## Ube2d2 – Ubiquitin-conjugating enzyme E2 D2, Mus musculus

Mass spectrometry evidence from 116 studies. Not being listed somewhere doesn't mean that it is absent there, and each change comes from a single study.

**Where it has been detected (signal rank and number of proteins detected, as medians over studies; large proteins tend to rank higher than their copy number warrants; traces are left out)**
IMG microglial cells	no. 420 of 8300 (1 study)
BV-2 cells	no. 400 of 7100 (2 studies, 300 to 500)
pancreatic cancer cells	no. 420 of 7100 (1 study)
cultured microglia	no. 430 of 7000 (1 study)
thymus	no. 530 of 7900 (2 studies, 510 to 540)
embryonic cerebral cortex	no. 490 of 6200 (2 studies, 280 to 700)
microglia	no. 560 of 7200 (4 studies, 450 to 2300)
C2C12 cells	no. 630 of 7200 (1 study)
pancreatic epithelial cells	no. 570 of 5400 (1 study)
marginal zone B cells	no. 620 of 4900 (1 study)
splenic marginal zone B cells	no. 630 of 4900 (1 study)
testis	no. 840 of 8400 (3 studies, 580 to 1400)
retinal progenitor cells	no. 670 of 4700 (1 study)
pancreas	no. 890 of 7400 (2 studies, 880 to 900)
spinal cord	no. 780 of 5400 (2 studies, 640 to 910)
adipose tissue	no. 870 of 6500 (1 study)
hippocampus	no. 700 of 4100 (15 studies, middle half 410 to 1400)
glomerulus	no. 740 of 4400 (2 studies, 630 to 850)
small cell lung cancer cells	no. 880 of 5700 (1 study)
sciatic nerve	no. 1000 of 5500 (2 studies, 600 to 1500)
aorta	no. 920 of 4000 (4 studies, 460 to 1400)
rectus femoris muscle	no. 800 of 2700 (1 study)
cerebrospinal fluid	no. 730 of 2200 (1 study)
CD8 T cells	no. 1300 of 7400 (4 studies, 460 to 4400)
soleus muscle	no. 980 of 3900 (2 studies, 900 to 1100)
cerebral cortex	no. 1300 of 6800 (5 studies, 360 to 4300)
late 2-cell embryo	no. 1200 of 5200 (2 studies, 880 to 1500)
primary neurons	no. 1600 of 9200 (1 study)
kidney glomerulus	no. 1600 of 8800 (1 study)
somites	no. 1500 of 7500 (1 study)
middle cerebral artery	no. 600 of 1100 (1 study)
MII oocytes	no. 1300 of 5200 (2 studies, 840 to 1800)
late 1-cell embryo	no. 1300 of 5200 (2 studies, 870 to 1800)
lens fiber cells	no. 900 of 2400 (1 study)
anterior presomitic mesoderm	no. 1700 of 7500 (1 study)
posterior presomitic mesoderm	no. 1700 of 7400 (1 study)
8-cell embryo	no. 1200 of 3300 (2 studies, 830 to 1500)
bone marrow monocytes	no. 1300 of 4100 (1 study)
morula	no. 1200 of 3400 (2 studies, 630 to 1800)
small mesenteric artery	no. 690 of 1100 (1 study)
gonadal white adipocytes	no. 1900 of 7600 (1 study)
synovial fluid cells	no. 1300 of 3100 (1 study)
bone marrow-derived dendritic cells	no. 1400 of 3200 (1 study)
Th2 cells	no. 2100 of 7100 (1 study)
olfactory bulb	no. 1500 of 3200 (2 studies, 1000 to 1900)
retina	no. 1800 of 4400 (3 studies, 1700 to 1800)
thoracic aorta	no. 2400 of 7900 (1 study)
blood basophils	no. 1600 of 3700 (1 study)
peritoneal exudate cells	no. 1900 of 4700 (1 study)
sperm	no. 1900 of 4600 (2 studies, 1200 to 2500)
spinal cord macrophages	no. 2600 of 8400 (1 study)
peritoneal mast cells	no. 2000 of 4700 (1 study)
epididymal white adipose tissue	no. 2100 of 4600 (2 studies, 1900 to 2200)
thalamus	no. 2900 of 8800 (1 study)
cortical cultures (Mus musculus with Human alphaherpesvirus 1)	no. 2000 of 4100 (1 study)
Neuro-2a cells	no. 1900 of 3500 (1 study)
pancreatic islets	no. 2700 of 7200 (4 studies, 1500 to 3800)
tendon	no. 1600 of 2300 (1 study)
natural killer cells	no. 2200 of 4600 (1 study)
hippocampal neurons	no. 3100 of 8000 (1 study)
forebrain	no. 3200 of 7600 (1 study)
lung tumor	no. 2500 of 4400 (1 study)
NIH-3T3 cells	no. 3000 of 6200 (2 studies, 2500 to 3400)
hippocampal graft (Homo sapiens with Mus musculus)	no. 3400 of 7600 (1 study)
KPK cells	no. 2400 of 3700 (1 study)
heart left ventricle	no. 2900 of 5100 (1 study)
cortical cultures	no. 2800 of 4200 (1 study)
spinal cord neural stem cells	no. 3300 of 5400 (1 study)
B cells	no. 4100 of 6800 (2 studies, 3100 to 5000)
fibroblasts	no. 4700 of 7900 (1 study)
hepatoma cells	no. 5300 of 8600 (1 study)

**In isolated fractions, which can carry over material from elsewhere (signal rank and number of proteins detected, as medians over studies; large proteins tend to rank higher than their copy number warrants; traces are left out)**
cerebral cortex, cytosol	no. 290 of 8200 (1 study)
hippocampus, cytosol	no. 300 of 7800 (1 study)
C2C12 cells, cytoplasm	no. 450 of 6900 (1 study)
gonadal white adipocytes, culture medium	no. 530 of 6900 (1 study)
Neuro-2a cells, soluble fraction	no. 280 of 1300 (1 study)
E0771 LM2 cells, plasma membrane	no. 500 of 3300 (1 study)
cerebral cortex, synaptosomes	no. 800 of 8100 (1 study)
brain, extracellular vesicles	no. 560 of 3700 (1 study)
hippocampus, synaptosomes	no. 990 of 6600 (2 studies, 800 to 1200)
bone marrow, cytoplasm	no. 1300 of 8000 (1 study)
inferior colliculus, synaptosome-enriched P2 fraction	no. 1200 of 4700 (1 study)
striatum, synaptosomes	no. 2100 of 7800 (1 study)

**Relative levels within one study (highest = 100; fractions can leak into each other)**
4-cell embryo 100, 8-cell embryo 96, late 2-cell embryo 83, morula 76, down to blastocyst 41
dorsal spinal cord 100, sciatic nerve 77, dorsal root ganglion 49
fractions of neural stem cells: cytosol 100, whole 58, nucleus 31

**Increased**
CD3/CD28 stimulation for 48 h vs not stimulated, Foxk1 knockout [CD8+ T cells from wild-type mice]: 1.8x (n=4)
heterozygous Chchd10 mutant knock-in vs wild type [heart tissue of mice]: 1.6x (n=4)
Pam3CSK4 (100 ng/mL, 6 h) vs untreated [immortalized bone-marrow-derived macrophages from mice]: 8.7x (n=3)
transfected Kdo2-lipid A (1 ng/mL, 24 h) vs untreated [immortalized bone-marrow-derived macrophages from mice]: 7.1x (n=3)
Pam3CSK4 priming then transfected Kdo2-lipid A vs untreated [immortalized bone-marrow-derived macrophages from mice]: 8x (n=3)
Pam3CSK4 priming then transfected lipid IVa vs untreated [immortalized bone-marrow-derived macrophages from mice]: 10x (n=3)
postnatal day 15 vs day 10 [oocytes isolated from mouse ovaries]: 2.2x (n=6)

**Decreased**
smooth muscle Srf knockout vs Cre-negative control [whole aorta of Srf-floxed mice treated with tamoxifen]: 1.5x (n=6)

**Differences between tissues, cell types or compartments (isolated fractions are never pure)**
brain capillary fraction vs whole brain lysate [Mus musculus]: 9.4x lower (n=4)
dorsal spinal cord vs dorsal root ganglia [Mus musculus]: 2.1x higher (n=6)
nucleus vs whole cell input [mouse neural stem cells]: 1.9x lower (n=4)
nucleus vs cytosol [mouse neural stem cells]: 2.7x lower (n=4)
pDC vs cDC1 [Mus musculus]: 1.7x lower (n=4)
exosomes vs parental cell lysate [Mus musculus T-cell blasts]: 12x higher (n=3)
TIS vs parental cell lysate [Mus musculus T-cell blasts]: 13x higher (n=3)